**Rattus norvegicus H1-4 – Histone H1.4**

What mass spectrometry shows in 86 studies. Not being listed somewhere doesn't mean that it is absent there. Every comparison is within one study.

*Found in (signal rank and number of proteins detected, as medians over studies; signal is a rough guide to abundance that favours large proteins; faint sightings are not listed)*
  cerebellum molecular layer	rank 1 of 5100 (1 study)
  spleen	rank 2 of 2600 (1 study)
  atrial cardiomyocytes	rank 8 of 4400 (1 study)
  cerebellar white matter	rank 11 of 4900 (1 study)
  heart primordium	rank 24 of 7200 (1 study)
  submandibular gland	rank 29 of 4700 (1 study)
  primitive heart tube	rank 41 of 7100 (1 study)
  trigeminal ganglion	rank 65 of 4800 (1 study)
  neurointermediate lobe of pituitary	rank 98 of 7400 (2 studies, 83 to 110)
  skin	rank 36 of 780 (1 study)
  medial prefrontal cortex	rank 110 of 4500 (1 study)
  biotube graft	rank 70 of 1600 (1 study)
  left atrium	rank 140 of 5600 (1 study)
  tendon	rank 27 of 220 (1 study)
  right atrium	rank 150 of 5700 (1 study)
  muscle	rank 76 of 1400 (1 study)
  ovary	rank 100 of 2400 (1 study)
  testis	rank 120 of 2900 (3 studies, 66 to 3200)
  heart ventricle	rank 100 of 2100 (1 study)
  left ventricle	rank 190 of 5400 (1 study)
  oligodendrocyte precursor cells	rank 160 of 3400 (1 study)
  right ventricle	rank 150 of 3200 (2 studies, 130 to 180)
  INS-1 832/13 cells	rank 160 of 3200 (1 study)
  colon	rank 120 of 1800 (1 study)
  NR8383 cells	rank 190 of 3700 (2 studies, 22 to 360)
  medial amygdala	rank 220 of 4500 (1 study)
  glomerulus	rank 260 of 6200 (1 study)
  nucleus accumbens	rank 260 of 5900 (2 studies, 100 to 430)
  cochlea	rank 180 of 2000 (1 study)
  hippocampus	rank 310 of 5600 (5 studies, 53 to 1400)
  tibialis anterior muscle	rank 110 of 640 (1 study)
  heart	rank 210 of 2100 (9 studies, middle half 120 to 460)
  C6 cells	rank 170 of 1300 (1 study)
  spinal cord	rank 370 of 5500 (4 studies, 38 to 2100)
  frontal cortex	rank 410 of 5800 (2 studies, 230 to 600)
  liver microtissues	rank 170 of 880 (1 study)
  prostate	rank 380 of 3900 (1 study)
  kidney tubules	rank 480 of 5900 (1 study)
  kidney	rank 420 of 4000 (6 studies, 22 to 1400)
  retina	rank 190 of 690 (1 study)
  brain	rank 400 of 2800 (5 studies, 100 to 1000)
  Sertoli cells	rank 520 of 4400 (1 study)
  lung	rank 510 of 3900 (2 studies, 12 to 1000)
  plantaris muscle	rank 300 of 1100 (1 study)
  NR8383 macrophages	rank 340 of 1300 (1 study)
  bronchoalveolar lavage fluid	rank 200 of 470 (1 study)
  cardiomyocytes	rank 540 of 3000 (3 studies, 110 to 640)
  liver	rank 520 of 2600 (9 studies, middle half 85 to 870)
  PC12 cells	rank 560 of 2900 (2 studies, 290 to 830)
  cerebral cortex	rank 690 of 3900 (1 study)
  gastrocnemius muscle	rank 260 of 400 (1 study)
  heart left ventricle	rank 730 of 3000 (4 studies, 220 to 2100)
  urine	rank 650 of 1900 (1 study)
  primary hepatocytes	rank 710 of 2200 (1 study)
  skeletal muscle	rank 820 of 2600 (2 studies, 140 to 1500)
  lateral septum	rank 1100 of 3800 (1 study)
  cardiac fibroblasts	rank 1000 of 2800 (1 study)
  spermatids	rank 2000 of 4200 (1 study)
  cultured neuronal cells	rank 2500 of 6300 (1 study)
  spermatocytes	rank 2400 of 4300 (1 study)
  cortical neurons	rank 2800 of 4700 (1 study)

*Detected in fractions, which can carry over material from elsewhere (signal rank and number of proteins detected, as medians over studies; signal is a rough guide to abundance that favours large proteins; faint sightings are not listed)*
  precision-cut lung slices, culture medium	rank 1 of 220 (1 study)
  spermatids, manchette	rank 15 of 1700 (1 study)
  liver, microsomes	rank 84 of 5400 (1 study)
  PC12 cells, culture medium	rank 71 of 1600 (2 studies, 35 to 110)
  C6 cells, culture medium	rank 86 of 630 (1 study)
  primary hepatocytes, culture medium	rank 99 of 720 (1 study)
  hippocampus, synaptoneurosomes	rank 280 of 3800 (1 study)
  NR8383 cells, culture medium	rank 110 of 450 (1 study)
  frontal cortex, synaptosomes	rank 1500 of 6700 (1 study)

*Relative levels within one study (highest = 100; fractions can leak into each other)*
  spleen 100, lung 22, heart 16, liver 14, down to brain 4
  lung 100, kidney 81, skeletal muscle 58, testis 21
  microvascular fragment spheroids 100, angiotumoroids 39, tumor cell spheroids 30

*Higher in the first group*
  right cerebral cortex of adult rats | MCAO with 7 days reperfusion vs sham | 1.9-fold (n=4)
  right cerebral cortex of adult rats | MCAO with 14 days reperfusion vs sham | 1.7-fold (n=4)
  left ventricular myocardium of adult male Sprague-Dawley rats | 4 h after 13.5 min ischemia-reperfusion vs early time point, without preconditioning | 1.4-fold (n=8)
  membrane-enriched fraction of rat L6 myoblast cell line differentiated into myotubes | 7-day myotubes vs undifferentiated myoblasts | 1.7-fold (n=3)

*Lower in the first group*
  angiotumoroids of primary rat breast tumor cells co-cultured with adipose-derived microvascular fragments in low-attachment culture vs spheroids of rat adipose-derived microvascular fragments grown in low-attachment culture | angiotumoroid (tumor cells plus microvascular fragments) vs microvascular fragment spheroid | 2.3-fold (n=4)
  serum-free culture medium of rat C6 glioma cells | 100 µM proprotein convertase inhibitor vs DMSO | 5.4-fold (n=3)
  serum-free culture medium of rat C6 glioma cells | 150 µM proprotein convertase inhibitor vs DMSO | 7.6-fold (n=3)

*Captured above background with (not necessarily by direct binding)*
  RFP-Trap pull-downs from neonatal rat ventricular myocytes | PDE3A1-mCherry pull-down vs mCherry alone | 4.5-fold (n=3)

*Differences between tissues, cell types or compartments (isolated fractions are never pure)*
  Rattus norvegicus | cardiac fibroblasts vs cardiomyocytes | 2.4-fold lower (n=3)
  femoral bone tissue of rats | defect callus with scaffold vs contralateral bone, diabetic rats, 21 days | 1.7-fold higher (n=4)
  Rattus norvegicus | tubules vs glomeruli, after ex vivo perifusion | 1.7-fold lower (n=3)
  Rattus norvegicus | liver vs brain | 2.9-fold higher (n=8, technical repeats)
  Rattus norvegicus | testis vs kidney | 3.7-fold lower (n=4)

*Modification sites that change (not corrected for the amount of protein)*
  S36 phosphorylation (P15865): differentiated rat L6 myotubes | hyperosmotic stress vs untreated | 2.5-fold higher (n=3)